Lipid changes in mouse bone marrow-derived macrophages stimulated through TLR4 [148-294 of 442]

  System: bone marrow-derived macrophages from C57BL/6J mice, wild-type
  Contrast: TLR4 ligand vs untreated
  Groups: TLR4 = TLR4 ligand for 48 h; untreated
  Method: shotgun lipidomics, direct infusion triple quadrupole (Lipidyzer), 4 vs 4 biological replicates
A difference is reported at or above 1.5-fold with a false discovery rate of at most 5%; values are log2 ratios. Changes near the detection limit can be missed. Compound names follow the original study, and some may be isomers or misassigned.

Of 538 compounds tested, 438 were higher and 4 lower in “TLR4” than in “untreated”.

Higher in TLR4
  TG 18:0_36:4 | +2.5, 4/4 agree, q=2e-08
  DG 16:0_18:0 | +2.5, 4/4 agree, q=1e-10
  TG 16:0_40:6 | +2.4, 4/4 agree, q=6e-08
  TG 16:0_36:2 | +2.4, 4/4 agree, q=2e-08
  TG 18:0_32:2 | +2.4, 4/4 agree, q=9e-07
  TG 16:1_35:1 | +2.4, 4/4 agree, q=4e-07
  TG 22:6_32:1 | +2.4, 4/4 agree, q=2e-05
  PE 18:0/14:1 | +2.4, 4/4 agree, q=7e-08
  TG 16:1_34:1 | +2.4, 4/4 agree, q=4e-08
  Hex2Cer 24:1 | +2.4, 4/4 agree, q=2e-09
  PE 16:0/16:1 | +2.4, 4/4 agree, q=9e-11
  TG 20:2_32:0 | +2.3, 4/4 agree, q=2e-08
  TG 18:0_36:1 | +2.3, 4/4 agree, q=3e-09
  TG 20:3_32:0 | +2.3, 4/4 agree, q=5e-08
  TG 22:5_36:1 | +2.3, 4/4 agree, q=3e-07
  CE 16:0 | +2.3, 4/4 agree, q=2e-10
  TG 16:0_38:2 | +2.3, 4/4 agree, q=6e-08
  TG 20:4_34:1 | +2.3, 4/4 agree, q=3e-07
  TG 18:1_34:1 | +2.3, 4/4 agree, q=5e-08
  TG 18:1_36:0 | +2.3, 4/4 agree, q=6e-09
  Hex2Cer 24:0 | +2.3, 4/4 agree, q=8e-10
  TG 16:0_36:3 | +2.2, 4/4 agree, q=5e-08
  PC 14:0/14:0 | +2.2, 4/4 agree, q=5e-11
  TG 22:5_34:1 | +2.2, 4/4 agree, q=3e-07
  TG 15:0_40:7 | +2.2, 4/4 agree, q=2e-06
  TG 22:4_34:1 | +2.2, 4/4 agree, q=2e-07
  TG 22:5_32:1 | +2.2, 4/4 agree, q=8e-06
  TG 18:1_38:6 | +2.2, 4/4 agree, q=3e-06
  TG 18:1_40:5 | +2.2, 4/4 agree, q=3e-07
  TG 20:1_34:1 | +2.2, 4/4 agree, q=1e-07
  CE 20:2 | +2.2, 4/4 agree, q=8e-07
  TG 18:2_34:0 | +2.2, 4/4 agree, q=1e-07
  TG 16:0_40:3 | +2.1, 4/4 agree, q=8e-07
  Cer 18:1;O2/16:0 | +2.1, 4/4 agree, q=2e-11
  TG 18:0_34:2 | +2.1, 4/4 agree, q=1e-07
  TG 18:1_37:3 | +2.1, 4/4 agree, q=3e-07
  TG 17:0_36:2 | +2.1, 4/4 agree, q=9e-07
  Cer 18:1;O2/18:0 | +2.1, 4/4 agree, q=7e-10
  PE 18:0/16:1 | +2.1, 4/4 agree, q=2e-09
  TG 16:1_35:2 | +2.1, 4/4 agree, q=2e-05
  TG 18:1_32:2 | +2.1, 4/4 agree, q=2e-06
  TG 20:4_36:1 | +2.1, 4/4 agree, q=3e-07
  Cer 18:0;O2/16:0 | +2.1, 4/4 agree, q=1e-08
  PE 16:0/18:2 | +2.1, 4/4 agree, q=9e-11
  TG 18:0_38:4 | +2.1, 4/4 agree, q=1e-07
  PE O-16:0/16:0 | +2.0, 4/4 agree, q=4e-10
  Cer 18:1;O2/20:0 | +2.0, 4/4 agree, q=3e-09
  PC 18:0/16:1 | +2.0, 4/4 agree, q=1e-11
  TG 18:1_40:2 | +2.0, 4/4 agree, q=1e-05
  TG 18:1_40:7 | +2.0, 4/4 agree, q=4e-06
  PE 14:0/16:1 | +2.0, 4/4 agree, q=6e-09
  TG 18:1_36:1 | +2.0, 4/4 agree, q=1e-07
  HexCer with a 26:0 acyl chain | +2.0, 4/4 agree, q=3e-08
  TG 17:0_34:2 | +2.0, 4/4 agree, q=2e-06
  PE 16:0/20:4 | +2.0, 4/4 agree, q=3e-10
  PE 17:0/16:1 | +2.0, 4/4 agree, q=6e-09
  CE 20:0 | +2.0, 4/4 agree, q=8e-07
  TG 16:1_36:0 | +2.0, 4/4 agree, q=1e-07
  HexCer 18:1;O2/16:0 | +2.0, 4/4 agree, q=6e-11
  DG 16:1_18:0 | +2.0, 4/4 agree, q=1e-07
  TG 18:0_36:3 | +1.9, 4/4 agree, q=3e-07
  TG 20:4_36:0 | +1.9, 4/4 agree, q=2e-06
  TG 20:0_36:2 | +1.9, 4/4 agree, q=3e-07
  TG 18:0_36:2 | +1.9, 4/4 agree, q=2e-07
  LPE 16:0 | +1.9, 4/4 agree, q=3e-10
  TG 18:2_32:1 | +1.9, 4/4 agree, q=8e-06
  PE O-16:0/16:1 | +1.9, 4/4 agree, q=8e-09
  PE P-16:0/16:1 | +1.9, 4/4 agree, q=1e-09
  PC 17:0/16:1 | +1.9, 4/4 agree, q=2e-09
  TG 18:0_38:2 | +1.9, 4/4 agree, q=3e-07
  TG 16:1_36:1 | +1.9, 4/4 agree, q=5e-07
  TG 16:0_38:3 | +1.9, 4/4 agree, q=2e-07
  TG 18:1_38:5 | +1.9, 4/4 agree, q=2e-06
  Cer 18:1;O2/22:0 | +1.9, 4/4 agree, q=2e-10
  TG 18:1_36:4 | +1.9, 4/4 agree, q=4e-06
  DG 16:0_16:1 | +1.9, 4/4 agree, q=2e-08
  TG 16:1_34:2 | +1.9, 4/4 agree, q=3e-06
  TG 20:3_34:0 | +1.9, 4/4 agree, q=8e-07
  TG 20:1_36:1 | +1.9, 4/4 agree, q=6e-07
  PE P-14:0/18:1 | +1.8, 4/4 agree, q=2e-08
  TG 18:1_40:4 | +1.8, 4/4 agree, q=1e-06
  Cer 18:0;O2/24:0 | +1.8, 4/4 agree, q=2e-08
  TG 18:1_34:2 | +1.8, 4/4 agree, q=2e-06
  Cer 18:0;O2/22:0 | +1.8, 4/4 agree, q=6e-07
  Cer 18:1;O2/24:0 | +1.8, 4/4 agree, q=2e-11
  DG 20:0_20:0 | +1.8, 4/4 agree, q=2e-07
  TG 18:1_40:6 | +1.8, 4/4 agree, q=1e-05
  TG 18:0_34:3 | +1.8, 4/4 agree, q=6e-05
  PC 14:0/18:1 | +1.8, 4/4 agree, q=2e-11
  PE 18:0/18:2 | +1.7, 4/4 agree, q=8e-11
  TG 18:2_36:0 | +1.7, 4/4 agree, q=3e-06
  TG 18:1_37:2 | +1.7, 4/4 agree, q=1e-05
  PC 16:0/16:1 | +1.7, 4/4 agree, q=3e-11
  PC 14:0/20:1 | +1.7, 4/4 agree, q=2e-08
  PE P-16:0/18:2 | +1.7, 4/4 agree, q=6e-10
  PE O-16:0/18:0 | +1.7, 4/4 agree, q=9e-08
  Cer 18:1;O2/22:1 | +1.7, 4/4 agree, q=2e-08
  CE 16:1 | +1.7, 4/4 agree, q=7e-08
  PE 14:0/18:1 | +1.7, 4/4 agree, q=4e-09
  PE 16:0/14:0 | +1.7, 4/4 agree, q=1e-07
  DG 16:0_18:1 | +1.7, 4/4 agree, q=2e-08
  DG 18:0_18:1 | +1.7, 4/4 agree, q=5e-09
  TG 22:6_36:2 | +1.7, 4/4 agree, q=8e-06
  DG 14:0_18:1 | +1.7, 4/4 agree, q=2e-07
  PE 14:0/20:4 | +1.7, 4/4 agree, q=1e-06
  PE O-18:0/18:2 | +1.7, 4/4 agree, q=1e-09
  TG 22:6_34:2 | +1.7, 4/4 agree, q=0.0002
  PE 16:0/22:4 | +1.6, 4/4 agree, q=2e-08
  PE O-18:0/16:1 | +1.6, 4/4 agree, q=8e-09
  TG 18:2_34:1 | +1.6, 4/4 agree, q=3e-06
  TG 18:1_38:4 | +1.6, 4/4 agree, q=2e-06
  PC 16:0/18:1 | +1.6, 4/4 agree, q=2e-11
  PE 16:0/17:0 | +1.6, 4/4 agree, q=4e-06
  HexCer with a 24:0 acyl chain | +1.6, 4/4 agree, q=6e-11
  Cer 18:1;O2/26:1 | +1.6, 4/4 agree, q=3e-07
  TG 18:1_36:2 | +1.6, 4/4 agree, q=6e-06
  PE O-16:0/18:2 | +1.6, 4/4 agree, q=6e-08
  TG 16:1_36:2 | +1.6, 4/4 agree, q=8e-06
  TG 20:3_34:1 | +1.6, 4/4 agree, q=1e-05
  Cer 18:1;O2/24:1 | +1.6, 4/4 agree, q=3e-10
  PE 16:0/22:6 | +1.6, 2/2 agree, q=3e-08
  TG 20:2_34:0 | +1.6, 4/4 agree, q=2e-06
  TG 20:1_36:2 | +1.5, 4/4 agree, q=3e-05
  TG 18:1_38:2 | +1.5, 4/4 agree, q=7e-06
  LPE 18:0 | +1.5, 4/4 agree, q=5e-10
  PC 14:0/16:1 | +1.5, 4/4 agree, q=9e-10
  FA 20:4 | +1.5, 4/4 agree, q=8e-10
  PE O-16:0/18:1 | +1.5, 4/4 agree, q=3e-09
  TG 20:1_34:2 | +1.5, 4/4 agree, q=3e-05
  PE 18:1/14:1 | +1.5, 4/4 agree, q=6e-08
  DG 14:0_16:1 | +1.5, 4/4 agree, q=6e-06
  TG 16:1_38:2 | +1.5, 4/4 agree, q=2e-05
  TG 18:2_36:1 | +1.5, 4/4 agree, q=1e-05
  TG 20:2_32:1 | +1.5, 4/4 agree, q=3e-05
  PE 16:0/20:3 | +1.5, 4/4 agree, q=1e-07
  PC 20:0/18:1 | +1.5, 4/4 agree, q=2e-08
  Cer 18:0;O2/24:1 | +1.5, 4/4 agree, q=2e-08
  PC 18:0/18:1 | +1.4, 4/4 agree, q=8e-11
  PE P-16:0/18:1 | +1.4, 4/4 agree, q=4e-09
  HexCer with a 24:1 acyl chain | +1.4, 4/4 agree, q=1e-09
  TG 18:0_38:3 | +1.4, 4/4 agree, q=2e-05
  TG 12:0_36:1 | +1.4, 4/4 agree, q=1e-05
  PE P-16:0/18:0 | +1.4, 4/4 agree, q=8e-09
  PC 20:0/16:1 | +1.4, 4/4 agree, q=4e-07
  TG 20:2_34:1 | +1.4, 4/4 agree, q=4e-05
  TG 16:1_38:3 | +1.4, 2/2 agree, q=0.001
  PE 17:0/20:4 | +1.4, 4/4 agree, q=3e-08